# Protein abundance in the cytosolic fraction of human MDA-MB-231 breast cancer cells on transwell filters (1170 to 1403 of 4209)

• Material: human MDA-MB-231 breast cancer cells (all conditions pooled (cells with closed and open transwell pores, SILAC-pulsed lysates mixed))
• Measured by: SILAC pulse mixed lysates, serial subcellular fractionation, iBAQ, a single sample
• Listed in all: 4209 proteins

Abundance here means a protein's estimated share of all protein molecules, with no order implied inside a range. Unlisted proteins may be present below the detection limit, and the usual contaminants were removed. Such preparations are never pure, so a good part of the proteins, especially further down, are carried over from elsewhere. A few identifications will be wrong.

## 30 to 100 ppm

| gene name | protein name | annotated in |
| --- | --- | --- |
| AACS | Acetoacetyl-CoA synthetase | cytoplasm and cytosol |
| ABCF2 | ATP-binding cassette sub-family F member 2 |  |
| ACTL6A | Actin-like protein 6A | nucleus |
| ACTR1B | Beta-centractin | cytoplasm and cytoskeleton |
| ADGRE5 | Adhesion G protein-coupled receptor E5 | cell membrane and secreted |
| ADISSP | Adipose-secreted signaling protein | secreted |
| ADO | 2-aminoethanethiol dioxygenase |  |
| AKR7A2 | Aflatoxin B1 aldehyde reductase member 2 | mitochondrion and Golgi |
| ANXA8/ANXA8L1 | Annexin A8 |  |
| AP1M1 | AP-1 complex subunit mu-1 | Golgi and cytoplasmic vesicle |
| AP2S1 | AP-2 complex subunit sigma | cell membrane and membrane |
| AP3B1 | AP-3 complex subunit beta-1 | cytoplasmic vesicle and clathrin-coated vesicle membrane |
| AP3D1 | AP-3 complex subunit delta-1 | cytoplasm and Golgi |
| ARFIP1 | Arfaptin-1 | Golgi |
| ARHGEF1 | Rho guanine nucleotide exchange factor 1 | cytoplasm and membrane |
| ARL8B | ADP-ribosylation factor-like protein 8B | late endosome membrane and lysosome |
| ARMT1 | Damage-control phosphatase ARMT1 |  |
| ATP1B1 | Sodium/potassium-transporting ATPase subunit beta-1 | cell membrane and apical cell membrane |
| ATP2A2 | Sarcoplasmic/endoplasmic reticulum calcium ATPase 2 | endoplasmic reticulum and sarcoplasmic reticulum membrane |
| ATP5ME | ATP synthase F(0) complex subunit e, mitochondrial | mitochondrion |
| ATXN10 | Ataxin-10 | cytoplasm and perinuclear region |
| BAG3 | BAG family molecular chaperone regulator 3 | nucleus and cytoplasm |
| BAG6 | Large proline-rich protein BAG6 | cytoplasm and cytosol |
| BCL10 | B-cell lymphoma/leukemia 10 | cytoplasm and perinuclear region |
| BIN1 | Myc box-dependent-interacting protein 1 | nucleus and cytoplasm |
| BSG | Basigin | melanosome and cell membrane |
| BZW2 | eIF5-mimic protein 1 | cytoplasm |
| C11orf54 | Ester hydrolase C11orf54 | nucleus and cytoplasm |
| CALCOCO2 | Calcium-binding and coiled-coil domain-containing protein 2 | cytoplasm and perinuclear region |
| CAT | Catalase | peroxisome |
| CCDC6 | Coiled-coil domain-containing protein 6 | cytoplasm and cytoskeleton |
| CCS | Copper chaperone for superoxide dismutase | cytoplasm |
| CD151 | CD151 antigen | cell membrane |
| CD2BP2 | CD2 antigen cytoplasmic tail-binding protein 2 | cytoplasm and nucleus |
| CHCHD3 | MICOS complex subunit MIC19 | mitochondrion and cytoplasm |
| CHLSN | Protein cholesin | secreted |
| CNP | 2',3'-cyclic-nucleotide 3'-phosphodiesterase | membrane and melanosome |
| COASY | Bifunctional coenzyme A synthase | cytoplasm and mitochondrion |
| COMMD5 | COMM domain-containing protein 5 | cytoplasm and nucleus |
| COPG2 | Coatomer subunit gamma-2 | cytoplasm and cytosol |
| COPS3 | COP9 signalosome complex subunit 3 | cytoplasm and nucleus |
| COPS7A | COP9 signalosome complex subunit 7a | cytoplasm and nucleus |
| CROCC | Rootletin | cytoplasm and cytoskeleton |
| CS | Citrate synthase, mitochondrial | mitochondrion |
| CTNNA1 | Catenin alpha-1 | cytoplasm and cytoskeleton |
| CYB5B | Cytochrome b5 type B | mitochondrion |
| CYFIP1 | Cytoplasmic FMR1-interacting protein 1 | cytoplasm and perinuclear region |
| DCTN4 | Dynactin subunit 4 | cytoplasm and cytoskeleton |
| DDX46 | Probable ATP-dependent RNA helicase DDX46 | nucleus and cajal body |
| DERA | Deoxyribose-phosphate aldolase | cytoplasm and cytoplasmic granule |
| DLD | Dihydrolipoyl dehydrogenase, mitochondrial | mitochondrion and nucleus |
| DLST | Dihydrolipoyllysine-residue succinyltransferase component of 2-oxoglutarate dehydrogenase complex, mitochondrial | mitochondrion and nucleus |
| DNAJB6 | DnaJ homolog subfamily B member 6 | cytoplasm and perinuclear region |
| DNM2 | Dynamin-2 | cytoplasm and cytoskeleton |
| DNPEP | Aspartyl aminopeptidase | cytoplasm |
| DOHH | Deoxyhypusine hydroxylase |  |
| DRAP1 | Dr1-associated corepressor | nucleus |
| DUSP23 | Dual specificity protein phosphatase 23 | cytoplasm and cytosol |
| ECH1 | Delta(3,5)-Delta(2,4)-dienoyl-CoA isomerase, mitochondrial | mitochondrion and peroxisome |
| ECHS1 | Enoyl-CoA hydratase, mitochondrial | mitochondrion |
| ECPAS | Proteasome adapter and scaffold protein ECM29 | endoplasmic reticulum and endosome |
| EFTUD2 | 116 kDa U5 small nuclear ribonucleoprotein component | nucleus |
| EHD4 | EH domain-containing protein 4 | early endosome membrane and recycling endosome membrane |
| EIF2AK2 | Interferon-induced, double-stranded RNA-activated protein kinase | cytoplasm and nucleus |
| EIF2B3 | Translation initiation factor eIF2B subunit gamma | cytoplasm and cytosol |
| EIF2B4 | Translation initiation factor eIF2B subunit delta | cytoplasm and cytosol |
| EIF2B5 | Translation initiation factor eIF2B subunit epsilon | cytoplasm and cytosol |
| EIF4A2 | Eukaryotic initiation factor 4A-II |  |
| EIF4G2 | Eukaryotic translation initiation factor 4 gamma 2 |  |
| EML2 | Echinoderm microtubule-associated protein-like 2 | cytoplasm and cytoskeleton |
| EWSR1 | RNA-binding protein EWS | nucleus and cytoplasm |
| F3 | Tissue factor | membrane and secreted |
| FAM120A | Constitutive coactivator of PPAR-gamma-like protein 1 | cytoplasm and cell membrane |
| FERMT2 | Fermitin family homolog 2 | cytoplasm and cell cortex |
| FKBP5 | Peptidyl-prolyl cis-trans isomerase FKBP5 | cytoplasm and nucleus |
| FNTA | Protein farnesyltransferase/geranylgeranyltransferase type-1 subunit alpha |  |
| GAMT | Guanidinoacetate N-methyltransferase |  |
| GAPVD1 | GTPase-activating protein and VPS9 domain-containing protein 1 | membrane and endosome |
| GCDH | Glutaryl-CoA dehydrogenase, mitochondrial | mitochondrion |
| GCN1 | Stalled ribosome sensor GCN1 | cytoplasm |
| GMPR2 | GMP reductase 2 |  |
| GNAS | Guanine nucleotide-binding protein G(s) subunit alpha isoforms short | cell membrane |
| GNE | Bifunctional UDP-N-acetylglucosamine 2-epimerase/N-acetylmannosamine kinase | cytoplasm and cytosol |
| GORASP2 | Golgi reassembly-stacking protein 2 | Golgi and endoplasmic reticulum |
| GOT2 | Aspartate aminotransferase, mitochondrial | mitochondrion and cell membrane |
| GPD1L | Glycerol-3-phosphate dehydrogenase 1-like protein | cytoplasm |
| GPX4 | Phospholipid hydroperoxide glutathione peroxidase GPX4 | mitochondrion and cytoplasm |
| GRPEL1 | GrpE protein homolog 1, mitochondrial | mitochondrion |
| GSKIP | GSK3B-interacting protein | cytoplasm and nucleus |
| GSTZ1 | Maleylacetoacetate isomerase | cytoplasm |
| HDLBP | Vigilin | cytoplasm and nucleus |
| HEXB | Beta-hexosaminidase subunit beta | lysosome and cytoplasmic vesicle |
| HIKESHI | Protein Hikeshi | cytoplasm and cytosol |
| HK1 | Hexokinase-1 | mitochondrion and cytoplasm |
| HK2 | Hexokinase-2 | mitochondrion and cytoplasm |
| HLA-B | HLA class I histocompatibility antigen, B alpha chain | cell membrane and endoplasmic reticulum |
| HNRNPA0 | Heterogeneous nuclear ribonucleoprotein A0 | nucleus |
| HNRNPDL | Heterogeneous nuclear ribonucleoprotein D-like | nucleus and cytoplasm |
| HSPBP1 | Hsp70-binding protein 1 |  |
| HYI | Putative hydroxypyruvate isomerase |  |
| IDE | Insulin-degrading enzyme | cytoplasm and cytosol |
| IFIT1 | Antiviral innate immune response effector IFIT1 | cytoplasm |
| IFITM1/IFITM2/IFITM3 | Interferon-induced transmembrane protein 1 | cell membrane and lysosome |
| INF2 | Inverted formin-2 | cytoplasm and perinuclear region |
| KHSRP | Far upstream element-binding protein 2 | nucleus and cytoplasm |
| KIFBP | KIF-binding protein | cytoplasm and cytoskeleton |
| KPNA1 | Importin subunit alpha-5 | cytoplasm and nucleus |
| KPNA3 | Importin subunit alpha-4 | cytoplasm and nucleus |
| KPNA6 | Importin subunit alpha-7 |  |
| LACTB2 | Endoribonuclease LACTB2 | mitochondrion |
| LAMP1 | Lysosome-associated membrane glycoprotein 1 | lysosome and endosome membrane |
| LIN7C | Protein lin-7 homolog C | cell membrane and basolateral cell membrane |
| LMNB1 | Lamin-B1 | nucleus |
| LRPPRC | Leucine-rich PPR motif-containing protein, mitochondrial | mitochondrion and nucleus |
| LRRC20 | Leucine-rich repeat-containing protein 20 |  |
| LYPLA1 | Acyl-protein thioesterase 1 | cytoplasm and cell membrane |
| LYPLA2 | Acyl-protein thioesterase 2 | cytoplasm |
| LZTFL1 | Leucine zipper transcription factor-like protein 1 | cytoplasm |
| MAD2L1 | Mitotic spindle assembly checkpoint protein MAD2A | nucleus and chromosome |
| MCM7 | DNA replication licensing factor MCM7 | nucleus and chromosome |
| MCTS1 | Malignant T-cell-amplified sequence 1 | cytoplasm |
| MESD | LRP chaperone MESD | endoplasmic reticulum |
| MPI | Mannose-6-phosphate isomerase | cytoplasm |
| MSH2 | DNA mismatch repair protein Msh2 | nucleus and chromosome |
| MSH6 | DNA mismatch repair protein Msh6 | nucleus and chromosome |
| MXRA7 | Matrix-remodeling-associated protein 7 | membrane |
| MYG1 | MYG1 exonuclease | nucleus and nucleoplasm |
| MYL1/MYL3 | Myosin light chain 1/3, skeletal muscle isoform |  |
| NDUFB5 | NADH dehydrogenase [ubiquinone] 1 beta subcomplex subunit 5, mitochondrial | mitochondrion |
| NFKB2 | Nuclear factor NF-kappa-B p100 subunit | nucleus and cytoplasm |
| NIF3L1 | NIF3-like protein 1 | cytoplasm and nucleus |
| NME7 | Nucleoside diphosphate kinase homolog 7 | cytoplasm and cytoskeleton |
| NPLOC4 | Nuclear protein localization protein 4 homolog | cytoplasm and cytosol |
| NRDC | Nardilysin | mitochondrion and cell projection |
| NUBP1 | Cytosolic Fe-S cluster assembly factor NUBP1 | cytoplasm and nucleus |
| NUDT2 | Bis(5'-nucleosyl)-tetraphosphatase [asymmetrical] |  |
| OAT | Ornithine aminotransferase, mitochondrial | mitochondrion |
| OSBP | Oxysterol-binding protein 1 | cytoplasm and cytosol |
| OSBPL3 | Oxysterol-binding protein-related protein 3 | endoplasmic reticulum and cytoplasm |
| OXNAD1 | Oxidoreductase NAD-binding domain-containing protein 1 |  |
| P4HA1 | Prolyl 4-hydroxylase subunit alpha-1 | endoplasmic reticulum |
| PABPC4 | Polyadenylate-binding protein 4 | cytoplasm |
| PARP1 | Poly [ADP-ribose] polymerase 1 | chromosome and nucleus |
| PCBD1 | Pterin-4-alpha-carbinolamine dehydratase | cytoplasm and nucleus |
| PCYT1A | Choline-phosphate cytidylyltransferase A | cytoplasm and cytosol |
| PDCD10 | Programmed cell death protein 10 | cytoplasm and Golgi |
| PDCL3 | Phosducin-like protein 3 | cytoplasm and perinuclear region |
| PDLIM7 | PDZ and LIM domain protein 7 | cytoplasm and cytoskeleton |
| PEF1 | Peflin | cytoplasm and endoplasmic reticulum |
| PEX19 | Peroxisomal biogenesis factor 19 | cytoplasm and peroxisome |
| PFKM | ATP-dependent 6-phosphofructokinase, muscle type | cytoplasm |
| PFN2 | Profilin-2 | cytoplasm and cytoskeleton |
| PIN4 | Peptidyl-prolyl cis-trans isomerase NIMA-interacting 4 | nucleus and nucleolus |
| PLAA | Phospholipase A-2-activating protein | nucleus and cytoplasm |
| PMVK | Phosphomevalonate kinase | cytoplasm and cytosol |
| PODXL | Podocalyxin | apical cell membrane and cell projection |
| POLE3 | DNA polymerase epsilon subunit 3 | nucleus |
| PPAT | Amidophosphoribosyltransferase |  |
| PPID | Peptidyl-prolyl cis-trans isomerase D | cytoplasm and nucleus |
| PPIH | Peptidyl-prolyl cis-trans isomerase H | nucleus and cytoplasm |
| PPM1A | Protein phosphatase 1A | nucleus and cytoplasm |
| PPP1CC | Serine/threonine-protein phosphatase PP1-gamma catalytic subunit | cytoplasm and nucleus |
| PPP1R11 | E3 ubiquitin-protein ligase PPP1R11 |  |
| PPP1R18 | Phostensin | cytoplasm and cytoskeleton |
| PPP4R1 | Serine/threonine-protein phosphatase 4 regulatory subunit 1 |  |
| PRKACA/PRKACB | cAMP-dependent protein kinase catalytic subunit alpha | cytoplasm and cell membrane |
| PRKCA | Protein kinase C alpha type | cytoplasm and cell membrane |
| PRNP | Major prion protein | cell membrane and Golgi |
| PRPSAP1 | Phosphoribosyl pyrophosphate synthase-associated protein 1 |  |
| PSMB10 | Proteasome subunit beta type-10 | cytoplasm and nucleus |
| PSMG2 | Proteasome assembly chaperone 2 | nucleus |
| PSMG3 | Proteasome assembly chaperone 3 |  |
| PUF60 | Poly(U)-binding-splicing factor PUF60 | nucleus |
| PYCR3 | Pyrroline-5-carboxylate reductase 3 | cytoplasm |
| PYM1 | Partner of Y14 and mago | cytoplasm and nucleus |
| QDPR | Dihydropteridine reductase |  |
| RAB18 | Ras-related protein Rab-18 | endoplasmic reticulum and Golgi |
| RAB8A | Ras-related protein Rab-8A | cell membrane and Golgi |
| RABIF | Guanine nucleotide exchange factor MSS4 |  |
| RBM3 | RNA-binding protein 3 | nucleus and cytoplasm |
| RPS29 | Small ribosomal subunit protein uS14 | cytoplasm and cytosol |
| RTN4 | Reticulon-4 | endoplasmic reticulum and cell membrane |
| SAMHD1 | Deoxynucleoside triphosphate triphosphohydrolase SAMHD1 | nucleus and chromosome |
| SCAMP2 | Secretory carrier-associated membrane protein 2 | Golgi and recycling endosome membrane |
| SCD5 | Stearoyl-CoA desaturase 5 | endoplasmic reticulum |
| SDCBP | Syntenin-1 | cell junction and focal adhesion |
| SEC23IP | SEC23-interacting protein | cytoplasmic vesicle and copii-coated vesicle membrane |
| SFPQ | Splicing factor, proline- and glutamine-rich | nucleus and cytoplasm |
| SHMT1 | Serine hydroxymethyltransferase, cytosolic | cytoplasm |
| SHMT2 | Serine hydroxymethyltransferase, mitochondrial | mitochondrion and cytoplasm |
| SLC7A5 | Large neutral amino acids transporter small subunit 1 | apical cell membrane and cell membrane |
| SMYD5 | Protein-lysine N-trimethyltransferase SMYD5 | cytoplasm |
| SNU13 | NHP2-like protein 1 | nucleus and nucleolus |
| SPAG9 | C-Jun-amino-terminal kinase-interacting protein 4 | cytoplasm and perinuclear region |
| SRP19 | Signal recognition particle 19 kDa protein | cytoplasm and nucleus |
| SRP68 | Signal recognition particle subunit SRP68 | cytoplasm and nucleus |
| SRP72 | Signal recognition particle subunit SRP72 | cytoplasm and endoplasmic reticulum |
| SRSF5 | Serine/arginine-rich splicing factor 5 | nucleus |
| SRSF9 | Serine/arginine-rich splicing factor 9 | nucleus |
| STAT3 | Signal transducer and activator of transcription 3 | cytoplasm and nucleus |
| STK24 | Serine/threonine-protein kinase 24 | cytoplasm and nucleus |
| STK38 | Serine/threonine-protein kinase 38 | nucleus and cytoplasm |
| STXBP2 | Syntaxin-binding protein 2 |  |
| TAF15 | TATA-binding protein-associated factor 2N | nucleus and cytoplasm |
| TBC1D13 | TBC1 domain family member 13 | membrane and cytoplasm |
| TECR | Very-long-chain enoyl-CoA reductase | endoplasmic reticulum |
| TIMM13 | Mitochondrial import inner membrane translocase subunit Tim13 | mitochondrion |
| TK1 | Thymidine kinase, cytosolic | cytoplasm |
| TMPO | Lamina-associated polypeptide 2, isoform alpha | nucleus and chromosome |
| TNPO3 | Transportin-3 | nucleus and cytoplasm |
| TRIP13 | Pachytene checkpoint protein 2 homolog |  |
| TSEN15 | tRNA-splicing endonuclease subunit Sen15 | nucleus and nucleolus |
| TSG101 | Tumor susceptibility gene 101 protein | cytoplasm and early endosome membrane |
| TSPAN14 | Tetraspanin-14 | cell membrane |
| TTC38 | Tetratricopeptide repeat protein 38 |  |
| TUBG1/TUBG2 | Tubulin gamma-1 chain | cytoplasm and cytoskeleton |
| TXNDC9 | Thioredoxin domain-containing protein 9 | cytoplasm and nucleus |
| U2AF1 | Splicing factor U2AF 35 kDa subunit | nucleus |
| UBE2A | Ubiquitin-conjugating enzyme E2 A | late endosome and lysosome |
| UBE2D1 | Ubiquitin-conjugating enzyme E2 D1 | cytoplasm |
| UBE2V2 | Ubiquitin-conjugating enzyme E2 variant 2 |  |
| UBE2Z | Ubiquitin-conjugating enzyme E2 Z | cytoplasm and nucleus |
| UBL4A | Ubiquitin-like protein 4A | cytoplasm and cytosol |
| UCHL5 | Ubiquitin carboxyl-terminal hydrolase isozyme L5 | cytoplasm and nucleus |
| UFD1 | Ubiquitin recognition factor in ER-associated degradation protein 1 | nucleus and cytoplasm |
| UPF1 | Regulator of nonsense transcripts 1 | cytoplasm and p-body |
| VPS28 | Vacuolar protein sorting-associated protein 28 homolog | cell membrane and late endosome membrane |
| VTA1 | Vacuolar protein sorting-associated protein VTA1 homolog | cytoplasm and endosome membrane |
| WASF2 | Actin-binding protein WASF2 | cytoplasm and cytoskeleton |
| XPO7 | Exportin-7 | cytoplasm and nucleus |
| YKT6 | Synaptobrevin homolog YKT6 | cytoplasm and cytosol |
| YTHDF3 | YTH domain-containing family protein 3 | cytoplasm and cytosol |
| ZNF207 | BUB3-interacting and GLEBS motif-containing protein ZNF207 | nucleus and chromosome |
| ZNRD2 | Protein ZNRD2 | cytoplasm |